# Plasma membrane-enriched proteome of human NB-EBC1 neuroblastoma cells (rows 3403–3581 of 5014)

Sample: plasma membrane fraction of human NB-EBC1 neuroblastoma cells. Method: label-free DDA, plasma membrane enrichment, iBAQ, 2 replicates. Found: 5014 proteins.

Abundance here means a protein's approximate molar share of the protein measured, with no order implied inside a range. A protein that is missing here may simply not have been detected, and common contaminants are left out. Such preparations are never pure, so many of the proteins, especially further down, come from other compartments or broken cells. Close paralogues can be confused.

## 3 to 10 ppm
symbol	name	usual_location
AACS	Acetoacetyl-CoA synthetase	cytoplasm and cytosol
ABCF3	ATP-binding cassette sub-family F member 3	
ACO2	Aconitate hydratase, mitochondrial	mitochondrion
ACTR10	Actin-related protein 10	cytoplasm and cytoskeleton
ADCY7	Adenylate cyclase type 7	membrane
ADGRL1	Adhesion G protein-coupled receptor L1	cell membrane and cell projection
AGFG1	Arf-GAP domain and FG repeat-containing protein 1	nucleus and cytoplasmic vesicle
AKAP8	A-kinase anchor protein 8	nucleus and nucleolus
AKT1S1	Proline-rich AKT1 substrate 1	cytoplasm and cytosol
ALDH16A1	Aldehyde dehydrogenase family 16 member A1	
ALG9	Alpha-1,2-mannosyltransferase ALG9	endoplasmic reticulum
ANAPC7	Anaphase-promoting complex subunit 7	cytoplasm and cytoskeleton
ANKMY2	Ankyrin repeat and MYND domain-containing protein 2	cell projection and cilium
APPL1	DCC-interacting protein 13-alpha	early endosome membrane and nucleus
ARFGAP2	ADP-ribosylation factor GTPase-activating protein 2	cytoplasm and Golgi
ASCC2	Activating signal cointegrator 1 complex subunit 2	nucleus
ASTN2	Astrotactin-2	membrane and perikaryon
ATF6	Cyclic AMP-dependent transcription factor ATF-6 alpha	endoplasmic reticulum and Golgi
ATG7	Ubiquitin-like modifier-activating enzyme ATG7	cytoplasm and preautophagosomal structure
B3GALT6	Beta-1,3-galactosyltransferase 6	Golgi
BCAP29	B-cell receptor-associated protein 29	endoplasmic reticulum
BECN1	Beclin-1	cytoplasm and Golgi
BOK	Bcl-2-related ovarian killer protein	mitochondrion and endoplasmic reticulum
BRAT1	Integrator complex assembly factor BRAT1	nucleus and cytoplasm
BSDC1	BSD domain-containing protein 1	
BYSL	Bystin	cytoplasm and nucleus
C9orf72	Guanine nucleotide exchange factor C9orf72	cytoplasm and nucleus
CAND2	Cullin-associated NEDD8-dissociated protein 2	nucleus
CAP2	Adenylyl cyclase-associated protein 2	cell membrane
CARS1	Cysteine--tRNA ligase, cytoplasmic	cytoplasm
CBARP	Voltage-dependent calcium channel beta subunit-associated regulatory protein	cytoplasmic vesicle and secretory vesicle
CCND1	G1/S-specific cyclin-D1	nucleus and cytoplasm
CDCA3	Cell division cycle-associated protein 3	cytoplasm and cytosol
CFAP298	Cilia- and flagella-associated protein 298	cytoplasm and cytoskeleton
CFAP36	Cilia- and flagella-associated protein 36	nucleus and cytoplasm
CIAPIN1	Anamorsin	cytoplasm and nucleus
CIMAP1B	Ciliary microtubule associated protein 1B	cell projection and cilium
CNTNAP1	Contactin-associated protein 1	membrane and cell junction
COG6	Conserved oligomeric Golgi complex subunit 6	Golgi
COG7	Conserved oligomeric Golgi complex subunit 7	Golgi
COL26A1	Collagen alpha-1(XXVI) chain	secreted and extracellular space
CRTC3	CREB-regulated transcription coactivator 3	nucleus and cytoplasm
CUL2	Cullin-2	nucleus
DCTN5	Dynactin subunit 5	cytoplasm and cytoskeleton
DDX19B	ATP-dependent RNA helicase DDX19B	cytoplasm and nucleus
DDX23	Probable ATP-dependent RNA helicase DDX23	nucleus and chromosome
DDX49	Probable ATP-dependent RNA helicase DDX49	nucleus and nucleolus
DDX55	ATP-dependent RNA helicase DDX55	nucleus and nucleoplasm
DNASE1L1	Deoxyribonuclease-1-like 1	endoplasmic reticulum
DOLK	Dolichol kinase	endoplasmic reticulum
DPH2	2-(3-amino-3-carboxypropyl)histidine synthase subunit 2	
ECSIT	Evolutionarily conserved signaling intermediate in Toll pathway, mitochondrial	cytoplasm and nucleus
EDC3	Enhancer of mRNA-decapping protein 3	cytoplasm and p-body
EEFSEC	Selenocysteine-specific elongation factor	cytoplasm and nucleus
EIF2B4	Translation initiation factor eIF2B subunit delta	cytoplasm and cytosol
ELP3	Elongator complex protein 3	cytoplasm and nucleus
ENSA	Alpha-endosulfine	cytoplasm
EPHX1	Epoxide hydrolase 1	microsome membrane and endoplasmic reticulum
EPHX2	Bifunctional epoxide hydrolase 2	cytoplasm and peroxisome
EPS15	Epidermal growth factor receptor substrate 15	cytoplasm and cell membrane
EXOSC7	Exosome complex component RRP42	nucleus and nucleolus
FKBP5	Peptidyl-prolyl cis-trans isomerase FKBP5	cytoplasm and nucleus
FKRP	Ribitol 5-phosphate transferase FKRP	Golgi and secreted
FRY	Protein furry homolog	cytoplasm and cytoskeleton
GAMT	Guanidinoacetate N-methyltransferase	
GAPVD1	GTPase-activating protein and VPS9 domain-containing protein 1	membrane and endosome
GET1	Guided entry of tail-anchored proteins factor 1	endoplasmic reticulum
GLMN	Glomulin	
GOLGA3	Golgin subfamily A member 3	cytoplasm and Golgi
GOLM1	Golgi membrane protein 1	Golgi
GRK5	G protein-coupled receptor kinase 5	cytoplasm and nucleus
GTF2E1	General transcription factor IIE subunit 1	nucleus
GTF3C5	General transcription factor 3C polypeptide 5	nucleus
GTPBP1	GTP-binding protein 1	cytoplasm
HK2	Hexokinase-2	mitochondrion and cytoplasm
IRGQ	Immunity-related GTPase family Q protein	lysosome and cytoplasmic vesicle
ITPR2	Inositol 1,4,5-trisphosphate-gated calcium channel ITPR2	endoplasmic reticulum and cytoplasmic vesicle
KLHL13	Kelch-like protein 13	
KRI1	Protein KRI1 homolog	
LGALS3BP	Galectin-3-binding protein	secreted and extracellular space
LIN7B	Protein lin-7 homolog B	cell membrane and basolateral cell membrane
LLGL1	Lethal(2) giant larvae protein homolog 1	early endosome membrane and Golgi
LRFN3	Leucine-rich repeat and fibronectin type-III domain-containing protein 3	cell membrane and cell projection
LRRC58	Leucine-rich repeat-containing protein 58	
LRRFIP1	Leucine-rich repeat flightless-interacting protein 1	nucleus and cytoplasm
LRRFIP2	Leucine-rich repeat flightless-interacting protein 2	
MFSD14A	Hippocampus abundant transcript 1 protein	membrane
MGAT5	Alpha-1,6-mannosylglycoprotein 6-beta-N-acetylglucosaminyltransferase A	Golgi and secreted
MPRIP	Myosin phosphatase Rho-interacting protein	cytoplasm and cytoskeleton
MRPL2	Large ribosomal subunit protein uL2m	mitochondrion
MTOR	Serine/threonine-protein kinase mTOR	lysosome and endoplasmic reticulum
NAA15	N-alpha-acetyltransferase 15, NatA auxiliary subunit	cytoplasm and nucleus
NAE1	NEDD8-activating enzyme E1 regulatory subunit	cell membrane
NEDD4	E3 ubiquitin-protein ligase NEDD4	cytoplasm and nucleus
NIT1	Deaminated glutathione amidase	mitochondrion and cytoplasm
NOB1	RNA-binding protein NOB1	nucleus
NRDC	Nardilysin	mitochondrion and cell projection
NT5C	5'(3')-deoxyribonucleotidase, cytosolic type	cytoplasm
NT5C2	Cytosolic purine 5'-nucleotidase	cytoplasm and cytosol
NTMT1	N-terminal Xaa-Pro-Lys N-methyltransferase 1	nucleus
NUP133	Nuclear pore complex protein Nup133	nucleus and nuclear pore complex
NUP214	Nuclear pore complex protein Nup214	nucleus and nuclear pore complex
NUP43	Nucleoporin Nup43	chromosome and centromere
NUP54	Nucleoporin p54	nucleus and nuclear pore complex
NXN	Nucleoredoxin	cytoplasm and cytosol
OGDH	2-oxoglutarate dehydrogenase complex component E1	mitochondrion and nucleus
ORC2	Origin recognition complex subunit 2	nucleus
ORC4	Origin recognition complex subunit 4	nucleus
OSBP	Oxysterol-binding protein 1	cytoplasm and cytosol
OSGEP	tRNA N6-adenosine threonylcarbamoyltransferase	cytoplasm and nucleus
PACSIN3	Protein kinase C and casein kinase substrate in neurons protein 3	cytoplasm and cell membrane
PCDHB16	Protocadherin beta-16	membrane
PCDHB5	Protocadherin beta-5	cell membrane
PCDHB8	Protocadherin beta-8	cell membrane
PCDHGC3	Protocadherin gamma-C3	cell membrane
PDLIM5	PDZ and LIM domain protein 5	postsynaptic density and presynapse
PEX12	Peroxisome assembly protein 12	peroxisome
PGS1	CDP-diacylglycerol--glycerol-3-phosphate 3-phosphatidyltransferase, mitochondrial	mitochondrion
PIR	Pirin	nucleus and cytoplasm
PLCG1	1-phosphatidylinositol 4,5-bisphosphate phosphodiesterase gamma-1	cell projection and lamellipodium
PLEKHM3	Pleckstrin homology domain-containing family M member 3	cytoplasm and Golgi
PLRG1	Pleiotropic regulator 1	nucleus
PLXNB1	Plexin-B1	cell membrane and secreted
PMM2	Phosphomannomutase 2	cytoplasm
POLE	DNA polymerase epsilon catalytic subunit A	nucleus
PPM1F	Protein phosphatase 1F	
PRKCQ	Protein kinase C theta type	cytoplasm and cell membrane
PRPF40A	Pre-mRNA-processing factor 40 homolog A	nucleus
PSPC1	Paraspeckle component 1	nucleus and nucleolus
PTBP2	Polypyrimidine tract-binding protein 2	nucleus
PWP2	Periodic tryptophan protein 2 homolog	nucleus and nucleolus
PXYLP1	2-phosphoxylose phosphatase 1	Golgi
PYCR1	Pyrroline-5-carboxylate reductase 1, mitochondrial	mitochondrion
RNF112	RING finger protein 112	membrane and cytoplasm
RRP1B	Ribosomal RNA processing protein 1 homolog B	nucleus and nucleolus
RUNDC1	RUN domain-containing protein 1	
SAPCD2	Suppressor APC domain-containing protein 2	cytoplasm and nucleus
SCYL2	SCY1-like protein 2	cytoplasmic vesicle and clathrin-coated vesicle
SEC16A	Protein transport protein Sec16A	endoplasmic reticulum and Golgi
SETD3	Actin-histidine N-methyltransferase	cytoplasm and nucleus
SIRPA/SIRPB1	Tyrosine-protein phosphatase non-receptor type substrate 1	membrane
SKIC3	Superkiller complex protein 3	cytoplasm and nucleus
SLC16A10	Monocarboxylate transporter 10	cell membrane and basolateral cell membrane
SLC25A12	Electrogenic aspartate/glutamate antiporter SLC25A12, mitochondrial	mitochondrion
SLC29A4	Equilibrative nucleoside transporter 4	cell membrane and apical cell membrane
SLC38A10	Solute carrier family 38 member 10	membrane
SMC1A	Structural maintenance of chromosomes protein 1A	nucleus and chromosome
SMPDL3B	Acid sphingomyelinase-like phosphodiesterase 3b	secreted and cell membrane
SNRPN/SNRPB	Small nuclear ribonucleoprotein-associated protein N	nucleus
SNX14	Sorting nexin-14	lysosome and late endosome membrane
STXBP5	Syntaxin-binding protein 5	cytoplasm and cell membrane
TBC1D20	TBC1 domain family member 20	membrane
TBRG4	FAST kinase domain-containing protein 4	mitochondrion
TENM3	Teneurin-3	cell membrane and cell projection
THUMPD3	tRNA (guanine(6)-N(2))-methyltransferase THUMP3	cytoplasm
TMCO3	Transmembrane and coiled-coil domain-containing protein 3	membrane
TPRKB	EKC/KEOPS complex subunit TPRKB	cytoplasm and cytosol
TRABD	TraB domain-containing protein	
TREX1	Three-prime repair exonuclease 1	nucleus and cytoplasm
TRIM25	E3 ubiquitin/ISG15 ligase TRIM25	cytoplasm and stress granule
TSFM	Elongation factor Ts, mitochondrial	mitochondrion
TXNL4A	Thioredoxin-like protein 4A	nucleus
UBE2E2	Ubiquitin-conjugating enzyme E2 E2	
UBFD1	Ubiquitin domain-containing protein UBFD1	
UBR7	Putative E3 ubiquitin-protein ligase UBR7	
ULK1	Serine/threonine-protein kinase ULK1	cytoplasm and cytosol
UNC119	Protein unc-119 homolog A	cytoplasm and cytoskeleton
USO1	General vesicular transport factor p115	cytoplasm and cytosol
USP10	Ubiquitin carboxyl-terminal hydrolase 10	cytoplasm and nucleus
UTP20	Small subunit processome component 20 homolog	nucleus and nucleolus
VCL	Vinculin	cell membrane and cell junction
VPS52	Vacuolar protein sorting-associated protein 52 homolog	Golgi and endosome membrane
VRK2	Serine/threonine-protein kinase VRK2	cytoplasm and endoplasmic reticulum
WASF3	Actin-binding protein WASF3	cytoplasm and cytoskeleton
WASH3P/WASH2P/WASHC1	Putative WAS protein family homolog 3	early endosome and early endosome membrane
XPO7	Exportin-7	cytoplasm and nucleus
ZNF207	BUB3-interacting and GLEBS motif-containing protein ZNF207	nucleus and chromosome
ZNF512B	Zinc finger protein 512B	nucleus
ZWILCH	Protein zwilch homolog	chromosome and centromere